## TGGT1_200360 – Transmembrane protein, Toxoplasma gondii

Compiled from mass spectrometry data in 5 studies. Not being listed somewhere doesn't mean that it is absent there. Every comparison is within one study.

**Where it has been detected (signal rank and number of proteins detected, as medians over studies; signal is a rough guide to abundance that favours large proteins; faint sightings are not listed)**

- cultured cells — rank 560 of 2600 (1 study)
- tachyzoites — rank 1200 of 4400 (3 studies, 840 to 1700)

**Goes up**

- Toxoplasma gondii infection vs uninfected — cultured human cells — quantified only in infected (n=6)